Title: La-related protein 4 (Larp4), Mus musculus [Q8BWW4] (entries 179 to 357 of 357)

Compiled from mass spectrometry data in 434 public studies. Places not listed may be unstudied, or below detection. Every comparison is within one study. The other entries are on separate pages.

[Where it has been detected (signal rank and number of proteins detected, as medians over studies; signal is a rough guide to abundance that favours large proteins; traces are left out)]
- pericytes  #3100 of 5000 (1 study)
- pelvis  #3500 of 6100 (1 study)
- cerebral cortex  #3700 of 6900 (4 studies, 3700 to 4700)
- spleen B cells  #3400 of 5900 (2 studies, 3300 to 3600)
- cerebellum  #3500 of 6000 (3 studies, 3100 to 4200)
- gonadal adipose tissue  #3800 of 6400 (1 study)
- peritoneal macrophages  #4000 of 6800 (1 study)
- striatum  #4500 of 8800 (1 study)
- MIN6 cells  #4500 of 8300 (1 study)
- hippocampus  #4100 of 7000 (4 studies, 3300 to 5000)
- brain  #4400 of 7800 (7 studies, 3400 to 5200)
- retina  #4100 of 6800 (2 studies, 3000 to 5100)
- AML cells  #3800 of 5600 (1 study)
- mini-oocytes  #4000 of 6000 (1 study)
- subcutaneous white adipose tissue  #4500 of 7100 (2 studies, 4100 to 4800)
- thalamus  #5000 of 8800 (1 study)
- primary neurons  #5400 of 9200 (1 study)
- spinal cord  #4800 of 6900 (1 study)
- spinal cord macrophages  #5600 of 8400 (1 study)
- thoracic aorta  #5500 of 7900 (1 study)

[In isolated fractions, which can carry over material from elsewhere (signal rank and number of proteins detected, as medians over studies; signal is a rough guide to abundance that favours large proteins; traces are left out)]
- neocortex, polysomes  #190 of 2000 (1 study)
- RAW264.7 cells, phagosomes  #240 of 2800 (1 study)
- liver, membranes  #310 of 3500 (1 study)
- embryonic stem cells, nucleus  #520 of 6700 (1 study)
- embryonic stem cells, ribosome pellet  #220 of 730 (1 study)
- embryonic fibroblasts, chromatin gradient fraction 4  #370 of 1900 (1 study)
- testis, 80S ribosomes  #320 of 1300 (1 study)
- C2C12 cells, nucleus  #720 of 5800 (1 study)
- pluripotent stem cells, chromatin  #720 of 5600 (1 study)
- stem cells, chromatin  #640 of 4300 (1 study)
- iKras PDAC cells, RNA-bound proteins (OOPS interface)  #500 of 2200 (1 study)
- GT1-7 cells, light organelle pellet  #770 of 3500 (1 study)
- GT1-7 cells, mitochondria  #780 of 3400 (1 study)
- brown adipocytes, mitochondria  #780 of 3200 (1 study)
- small intestinal epithelial cells, cytosol  #1000 of 4900 (1 study)
- C2C12 cells, cytoplasm  #1200 of 6900 (1 study)
- embryonic stem cells, mitotic chromosomes  #870 of 3100 (1 study)
- bone marrow, cytoplasm  #1400 of 7300 (1 study)
- embryonic stem cells, cytosol  #970 of 3300 (1 study)
- MH-S cells, extracellular vesicles  #1100 of 4300 (1 study)
- small intestinal epithelial cells, membranes  #1500 of 6400 (1 study)
- liver, nuclear extract  #1600 of 6500 (1 study)
- mesothelial cells, membranes  #1700 of 6000 (1 study)

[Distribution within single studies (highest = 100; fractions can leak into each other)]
- blastocyst 100, morula 78, 8-cell embryo 31, 4-cell embryo 19
- kidney 100, liver 90, brain 22
- morula 100, blastocyst 94, 8-cell embryo 67, 4-cell embryo 33, down to late 2-cell embryo 21
- BV-2 cells 100, cultured microglia 30, microglia 19
- liver 100, kidney 73, brain 34
- liver 100, small intestine 76, kidney 74, stomach 51, down to brain 18
- dorsal root ganglion 100, paw skin 80, dorsal spinal cord 35, sciatic nerve 28
- fractions of neural stem cells: cytosol 100, whole 68, nucleus 35
- fractions of 4T1 cells: blebbisomes 100, large extracellular vesicles 93, 2800 g pellet 44, small extracellular vesicles 40

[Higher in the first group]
- 8-cell embryo vs 4-cell embryo — mouse oocytes and preimplantation embryos — 2-fold (n=3)
- LPS + IL-4 stimulation vs naive — primary B cells from mouse lymph nodes, activated in culture — 18-fold (n=3)
- activated vs naive — primary B cells from mouse lymph nodes — 16-fold (n=3)
- LPS and IL-4 (24 h) vs naive — CD19+ B cells sorted from lymph nodes of adult C57BL/6 mice — 8.8-fold (n=3)
- anti-CD40 (40 h) vs naive — B cells purified from lymph nodes of adult C57BL/6 mice — 3.5-fold (n=3)
- anti-CD40 + IL-4 (40 h) vs naive — B cells purified from lymph nodes of adult C57BL/6 mice — 7-fold (n=3)
- anti-IgM (40 h) vs naive — B cells purified from lymph nodes of adult C57BL/6 mice — 7.1-fold (n=3)
- anti-IgM + anti-CD40 (40 h) vs naive — B cells purified from lymph nodes of adult C57BL/6 mice — 9.1-fold (n=3); this study has 2 more such comparisons
- blastocyst vs full-grown oocyte — blastocysts from C57BL/6J female x PWK/PhJ male mice, cultured in vitro from 8-cell embryos vs full-grown oocytes of C57BL/6J female mice — 23-fold (n=2)
- Compound 27 Elovl1 inhibitor (5 days) vs vehicle — cytoplasmic fraction of bone marrow cells from INR leukemic mice co-cultured with bone marrow endothelial cells — 1.6-fold (n=3)
- leukemia with heterozygous mutant IL7R vs control pro/pre-B cells — sorted CD45-intermediate B220-intermediate IgM-negative pro- and pre-B cell precursors from bone marrow of mice — 1.5-fold (n=3)
- CD3/CD28 activation for 24 h vs non-stimulated, empty vector — primary CD4+ T cells from mice transduced with an empty vector — 3.3-fold (n=4)
- CD3/CD28 activation for 48 h vs non-stimulated, empty vector — primary CD4+ T cells from mice transduced with an empty vector — 3.7-fold (n=4)
- NAE1 knockout vs wild type — activated CD8+ T cells from mice — 3.1-fold (n=4)
- CD3/CD28 stimulation for 48 h vs not stimulated, Foxk1 knockout — CD8+ T cells from wild-type mice — 7.6-fold (n=4)
- Kras G12D induction (doxycycline 24 h) vs uninduced — RNA-crosslinked protein interface fraction (OOPS) of mouse iKras pancreatic ductal adenocarcinoma cells — 1.5-fold (n=6)
- Kras G12D induction (doxycycline 24 h) vs uninduced — organic phase (non-RNA-bound) protein fraction (OOPS) of mouse iKras pancreatic ductal adenocarcinoma cells — 1.6-fold (n=8)
- LPS (6 h) vs untreated — immortalized mouse macrophages (wild type) — 1.5-fold (n=3)
- LPS (24 h) vs untreated, in MARCKS knockout cells — immortalized mouse macrophages with CRISPR MARCKS knockout — 1.5-fold (n=3)
- wild-type Citrobacter rodentium infection vs uninfected — intestinal epithelial cells isolated from the colon of mice — 1.7-fold (n=2)
- DEN-induced tumor vs nontumor tissue of DEN-treated mice — mitochondria isolated from liver of adult C3H/HeJ mice — 4.5-fold (n=9)
- MYC-driven hepatocellular carcinoma (MYC on) vs normal liver (MYC off) — liver of LAP-tTA/tetO-MYC mice — 3.3-fold (n=9)
- hepatocyte Atg7 knockout with p62 T352A vs control — cytoplasmic fraction of livers from 3-month-old C57BL/6 mice — 1.7-fold
- morula vs 8-cell embryo — mouse oocytes and pre-implantation embryos, zona pellucida removed — 2.4-fold (n=2)
- 24 h activation with anti-CD3/CD28 vs resting, young mice — naive CD4+ T cells purified from spleens of mice — quantified only in young activated (n=3)
- valinomycin vs vehicle — mouse NIH-3T3 fibroblasts — 1.7-fold (n=3)
- postnatal day 5 vs day 2 — oocytes isolated from mouse ovaries — 1.9-fold (n=6)
- Ypel5 conditional knockout vs wild type — sorted blood reticulocytes of mice — 1.3-fold (n=3)
- Ube2h conditional knockout (Vav1-Cre) vs wild type — sorted blood reticulocytes of mice — 1.5-fold (n=3)
- Maea conditional knockout (Vav1-Cre) vs wild type — sorted blood reticulocytes of mice — 1.9-fold (n=2)
- early pachytene vs zygotene spermatocytes — sorted male germ cells from mouse testis — 1.5-fold (n=3)
- cold (5 °C) vs thermoneutral (30 °C), 3 weeks — subcutaneous white adipose tissue of male C57BL/6J mice — 1.7-fold (n=5)
- IL-1β and IL-23 (psoriatic) vs IL-7 alone (homeostatic) — in vitro-expanded IL-17-producing γδ T cells from mouse lymph nodes — 1.7-fold (n=12)

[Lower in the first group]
- trametinib plus nintedanib (3 days) vs untreated — secreted proteins in concentrated culture supernatant of mouse 9091 pancreatic cancer cells — 1.9-fold (n=3)
- trametinib plus nintedanib (7 days) vs untreated — secreted proteins in concentrated culture supernatant of mouse 9091 pancreatic cancer cells — 2-fold (n=3)
- rapamycin vs no rapamycin, both with anti-IgM + anti-CD40 + IL-4 — primary B cells from mouse lymph nodes, activated in culture — 2-fold (n=3)
- MYCi361 vs untreated, both activated — primary B cells from mouse lymph nodes — 1.8-fold (n=3)
- quizartinib (24 h) vs untreated — mouse Ba/F3 cells expressing FLT3-ITD with the insertion in the juxtamembrane domain — 2.8-fold (n=4)
- quizartinib (24 h) vs untreated — mouse Ba/F3 cells expressing FLT3-ITD with the insertion in the tyrosine kinase domain — 1.9-fold (n=4)
- midostaurin (100 nM, 24 h) vs untreated — subcellular fractions of mouse Ba/F3 cells expressing FLT3-ITD in the juxtamembrane domain — 2.1-fold (n=3)
- 4 weeks vs 1 week of age — brain of C57BL/6J mice — 1.7-fold (n=9)
- high-fat diet vs normal chow diet — interscapular brown adipose tissue of mice — 1.5-fold (n=4)
- diet-induced obesity (high-fat diet) vs normal chow control — brown adipose tissue of adult male C57BL/6J mice — 1.8-fold (n=6)
- Zbed6 knockout vs wild type — C2C12 mouse myoblast cells — 1.7-fold
- Igf2 GGCT motif deletion vs wild type — C2C12 mouse myoblast cell lysates — 1.8-fold
- NMDA-induced chemical LTD vs untreated — primary cortical neurons cultured from E16.5 C57BL/6 mouse embryos — 1.5-fold (n=4)
- cycloheximide vs none, during 4.5 h anti-CD3 restimulation, wild type — in vitro activated cytotoxic T lymphocytes from mouse, maintained in IL-2 — 1.7-fold (n=4)
- cycloheximide vs none, during 4.5 h anti-CD3 restimulation, Usp30 knockout — in vitro activated cytotoxic T lymphocytes from mouse, maintained in IL-2 — 1.6-fold (n=4)
- cycloheximide (12 h) vs untreated (12 h) — cultured early preimplantation embryos of mice — 1.7-fold (n=2)
- mTOR inhibitor (48 h) vs untreated — mouse E14 embryonic stem cells — 1.7-fold (n=3)
- 50 nM rapamycin (40 h) vs DMSO in Elp3 knockout cells — mouse EPP2 pancreatic cancer cells with doxycycline-induced Cas9 — 1.5-fold (n=5)
- 120 h vs 0 h — mouse embryonic stem cell-derived gastruloids — 1.6-fold (n=3)
- day 4 neutrophils vs day 0 progenitors, control cells — neutrophils differentiated from mouse Hoxb8 cells for 4 days vs mouse Hoxb8 cell-derived progenitors, before differentiation — 7.9-fold (n=3)
- differentiated enterocyte-like state (Wnt inhibition with IWP-2) vs crypt-like state (Wnt stimulation with CHIR99021) — mini-gut organoids grown from mouse Lgr5+ intestinal stem cells in Matrigel — 1.7-fold (n=3)
- differentiated (Wnt inhibition, IWP-2) vs crypt-like (Wnt stimulation, CHIR99021) — mini-gut organoids grown in Matrigel from mouse Lgr5+ intestinal stem cells — 1.7-fold (n=3)
- long-acting glucagon analogue vs vehicle, chow diet — liver of mice — quantified only in chow vehicle (n=4)
- Ndufs4 knockout vs non-targeting control — allograft tumors of mouse melanoma cells grown in C57BL/6 mice — 1.3-fold (n=4)
- tirapazamine-resistant subline (kept in 5 µM tirapazamine) vs parental line — mouse MH22a hepatoma cells — 1.4-fold (n=3)
- E15.5 vs E14 — neocortex lysate of CD-1 mice — 9.8-fold (n=3)
- postnatal day 15 vs day 10 — oocytes isolated from mouse ovaries — 4.6-fold (n=6)
- IFN-γ activation vs resting — phagosomes isolated from RAW264.7 mouse macrophages — 2.7-fold (n=3)
- 14-week-old vs 4-week-old females — sciatic nerve of C57BL/6J mice — 2.1-fold (n=3)
- cligosiban vs vehicle gel, both with imiquimod — back skin of adult mice — 1.6-fold (n=6)
- anti-IL-17RA antibody vs vehicle gel, both with imiquimod — back skin of adult mice — 1.6-fold (n=6)

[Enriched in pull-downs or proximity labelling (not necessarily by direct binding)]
- UV cross-linked vs non-cross-linked, wild type — RNA-bound peptides from brain cells of 12-week-old wild-type and R6/2 Huntington's disease model mice — 65-fold (n=5)
- UV cross-linked vs non-cross-linked, R6/2 model — RNA-bound peptides from brain cells of 12-week-old wild-type and R6/2 Huntington's disease model mice — 68-fold (n=5)
- FLNc d18-21 pull-down vs FLNc d1-3 pull-down — pull-downs with recombinant human FLNc domains from lysates of differentiated mouse C2 myotubes — 26-fold (n=5)
- FUS pull-down vs control pull-down — affinity pull-downs from cultured mouse cells — 2.9-fold (n=4)
- BirA*-Roquin-1 pull-down vs BirA* alone — streptavidin pull-downs of BirA*-fusion proximity labeling in mouse embryonic fibroblasts (MEFs) — 17-fold (n=4)
- Klf2 pull-down vs control pull-down — nuclear extracts of mouse embryonic stem cells incubated with beads — 6.5-fold (n=2, technical repeats)
- FLAG-Eif4a2 isoform 1 pull-down vs empty FLAG vector — anti-FLAG pull-downs from Eif4a2-knockout mouse embryonic stem cells — 20-fold (n=3)
- tagged Ago2 pull-down vs untagged control — anti-FLAG immunoprecipitates from mouse embryonic stem cells — quantified only in Ago2 bait (n=3)
- BirA*-TRIP6 proximity labelling vs BirA* alone — streptavidin pull-downs of biotinylated proteins from mouse im-PSC-C2 pancreatic fibroblasts — 2.9-fold (n=3)
- UV-crosslinked vs non-crosslinked oligo-dT pull-down, hypoxia — oligo-dT pull-downs of mRNA-bound proteins from mouse mIMCD-3 cells — 4-fold (n=3)
- wild-type SFPQ pull-down vs empty vector — co-immunoprecipitations from mouse N2A cells expressing HA-tagged human SFPQ variants or empty vector — 3.1-fold (n=4)
- altSFPQ pull-down vs empty vector — co-immunoprecipitations from mouse N2A cells expressing HA-tagged human SFPQ variants or empty vector — 3-fold (n=4)
- NLS-truncated SFPQ pull-down vs empty vector — co-immunoprecipitations from mouse N2A cells expressing HA-tagged human SFPQ variants or empty vector — 2.7-fold (n=4)

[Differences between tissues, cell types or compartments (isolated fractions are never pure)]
- dorsal spinal cord vs dorsal root ganglia — Mus musculus — 2.9-fold lower (n=6)
- kidney vs brain — Mus musculus — 4.4-fold higher (n=2)
- kidney vs brain — Mus musculus — 2.1-fold higher (n=2)
- kidney vs liver, ZT4 — Mus musculus nuclear extract — 2-fold lower (n=3)
- kidney vs liver, ZT10 — Mus musculus nuclear extract — 2.5-fold lower (n=3)
- liver vs brain — Mus musculus — 4-fold higher (n=2)
- liver vs brain — Mus musculus — 2.9-fold higher (n=2)
- lung vs liver, ZT7 — Mus musculus nuclear extract — 7.3-fold lower (n=3)
- lung vs liver, ZT10 — Mus musculus nuclear extract — 3.9-fold lower (n=3)
- nucleus vs whole cell input — mouse neural stem cells — 1.9-fold lower (n=4)
- nucleus vs cytosol — mouse neural stem cells — 2.9-fold lower (n=4)
- preCFU-E vs preMegE, both wild type — Mus musculus — 1.8-fold higher (n=3)
- TIS vs parental cell lysate — Mus musculus T-cell blasts — quantified only in CD4 T cells (n=3)
- exosomes vs parental cell lysate — Mus musculus T-cell blasts — 10-fold lower (n=3)
- TIS vs parental cell lysate — Mus musculus T-cell blasts — 7.3-fold lower (n=3)
- exosomes vs parental cell lysate — Mus musculus T-cell blasts — 8.3-fold lower (n=3)

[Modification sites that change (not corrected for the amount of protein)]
- S378 phosphorylation (Q8BWW4): JAK2 V617F vs wild-type JAK2, both untreated — mouse Ba/F3 pro-B cells expressing JAK2 — quantified only in V617F untreated (n=4)
- S378 phosphorylation (Q8BWW4): HBSS starvation (1 h) vs fed DMEM, in ULK1-re-expressing cells — ULK1/ULK2 double knockout mouse embryonic fibroblasts — 2.6-fold lower (n=5)
- S396 phosphorylation (Q8BWW4): LY2090314 (100 nM, 20 min) vs DMSO — mouse 3T3-L1 adipocytes differentiated in culture — quantified only in DMSO control (n=4)
- S396 phosphorylation (Q8BWW4): Ybx1 shRNA knockdown vs non-targeting shRNA — mouse Ba/F3 pro-B cells expressing JAK2 V617F — quantified only in Ybx1 knockdown (n=4)
- S396 phosphorylation (UID31573): 0.1 Gy X-rays vs unirradiated, 24 h after irradiation — mouse IB10 embryonic stem cells — 2.4-fold lower (n=6)
- S396 phosphorylation (Q8BWW4): Fgfr2 lacking exon 18 vs full-length Fgfr2 — mouse NMuMG mammary epithelial cells stably expressing the indicated construct — quantified only in Fgfr2-FL (n=4)
- S579 phosphorylation (Q8BWW4): insulin (100 nM, 10 min) vs no insulin, in MPQ-treated cells — mouse 3T3-L1 adipocytes differentiated in culture — 1.7-fold higher (n=4)
- S579 phosphorylation (Q8BWW4): chronic insulin vs untreated, both insulin-stimulated — mouse 3T3-L1 adipocytes differentiated in culture — 1.8-fold higher (n=4)
- S579 phosphorylation (Q8BWW4): chronic insulin vs untreated, both unstimulated — mouse 3T3-L1 adipocytes differentiated in culture — 1.8-fold higher (n=4)
- S579 phosphorylation (Q8BWW4): TNF vs untreated, both unstimulated — mouse 3T3-L1 adipocytes differentiated in culture — 1.7-fold higher (n=4)
- S579 phosphorylation (Q8BWW4): JAK2 V617F vs wild-type JAK2, both untreated — mouse Ba/F3 pro-B cells expressing JAK2 — 2.7-fold higher (n=4)
- S579 phosphorylation (Q8BWW4): pilocarpine-induced status epilepticus vs mock treatment, both 24 h after, diazepam given to both — hippocampus of adult male C57BL/6N mice — 1.8-fold higher (n=4)
- S579 phosphorylation (Q8BWW4): Fgfr2 lacking exon 18 vs full-length Fgfr2 — mouse NMuMG mammary epithelial cells stably expressing the indicated construct — 1.9-fold higher (n=4)
- S592 phosphorylation (Q8BWW4): JAK2 V617F vs wild-type JAK2, both untreated — mouse Ba/F3 pro-B cells expressing JAK2 — 2.2-fold higher (n=4)
- S592 phosphorylation (Q8BWW4): quizartinib (24 h) vs untreated — mouse Ba/F3 cells expressing FLT3-ITD with the insertion in the juxtamembrane domain — 4.7-fold lower (n=4)
- S626 phosphorylation (Q8BWW4): chronic insulin vs untreated, both insulin-stimulated — mouse 3T3-L1 adipocytes differentiated in culture — 1.8-fold higher (n=4)
- S638 phosphorylation (Q8BWW4): JAK2 V617F vs wild-type JAK2, both untreated — mouse Ba/F3 pro-B cells expressing JAK2 — quantified only in WT untreated (n=4)
- S638 phosphorylation (Q8BWW4): EPO vs untreated, wild-type JAK2 — mouse Ba/F3 pro-B cells expressing JAK2 — quantified only in WT untreated (n=4)
- S642 phosphorylation (Q8BWW4): chronic insulin vs untreated, both insulin-stimulated — mouse 3T3-L1 adipocytes differentiated in culture — 2-fold higher (n=4)
- S642 phosphorylation (Q8BWW4): quizartinib (24 h) vs untreated — mouse Ba/F3 cells expressing FLT3-ITD with the insertion in the tyrosine kinase domain — 2.6-fold lower (n=4)
- S642 phosphorylation (Q8BWW4): pilocarpine-induced status epilepticus vs mock treatment, both 4 h after, diazepam given to both — hippocampus of adult male C57BL/6N mice — 1.3-fold lower (n=4)
- S69 phosphorylation (Q8BWW4): insulin stimulation vs no insulin, both untreated — 3T3-L1 adipocytes differentiated in culture from fibroblasts — 3-fold higher (n=4)
- S69 phosphorylation (Q8BWW4): insulin (100 nM, 10 min) vs no insulin, in control cells — mouse 3T3-L1 adipocytes differentiated in culture — 4.8-fold higher (n=6)
- S69 phosphorylation (Q8BWW4): insulin (100 nM, 10 min) vs no insulin, in dexamethasone-treated cells — mouse 3T3-L1 adipocytes differentiated in culture — 8.9-fold higher (n=4)
- S69 phosphorylation (Q8BWW4): chronic insulin vs untreated, both insulin-stimulated — mouse 3T3-L1 adipocytes differentiated in culture — 1.8-fold lower (n=4)
- S69 phosphorylation (Q8BWW4): 4OHT induction of cRAF-ErT2 (2 h) vs non-induced, both with DMSO — Erk1-knockout, Erk2-null mouse embryonic stem cells expressing analogue-sensitive Erk2 Q103A and inducible cRAF-ErT2 — 1.4-fold higher (n=3)
- S69 phosphorylation (Q8BWW4): 1-NM-PP1 vs DMSO pretreatment, both with 4OHT induction — Erk1-knockout, Erk2-null mouse embryonic stem cells expressing analogue-sensitive Erk2 Q103A and inducible cRAF-ErT2 — 1.4-fold lower (n=3)
- S69 phosphorylation (Q8BWW4): BVD-523 vs no inhibitor, wild-type Erk1, day 3 — mouse NIH3T3 cell clones stably expressing human Erk1 — 3.3-fold lower (n=3)
- S717 phosphorylation (Q8BWW4): JAK2 V617F vs wild-type JAK2, both untreated — mouse Ba/F3 pro-B cells expressing JAK2 — 2.2-fold higher (n=4)
- S717 phosphorylation (Q8BWW4): EPO vs untreated, wild-type JAK2 — mouse Ba/F3 pro-B cells expressing JAK2 — 1.7-fold higher (n=4)
- S717 phosphorylation (Q8BWW4): ruxolitinib and EPO vs EPO alone, wild-type JAK2 — mouse Ba/F3 pro-B cells expressing JAK2 — 1.6-fold lower (n=4)
- S717 phosphorylation (Q8BWW4): pilocarpine-induced status epilepticus vs mock treatment, both 24 h after, diazepam given to both — hippocampus of adult male C57BL/6N mice — 1.4-fold higher (n=4)
- S717 phosphorylation (Q8BWW4): Fgfr2 lacking exon 18 overexpression vs GFP — mouse NMuMG mammary epithelial cells stably expressing the indicated construct — 1.7-fold higher (n=4)
- S717 phosphorylation (Q8BWW4): Fgfr2 lacking exon 18 vs full-length Fgfr2 — mouse NMuMG mammary epithelial cells stably expressing the indicated construct — 1.7-fold higher (n=4)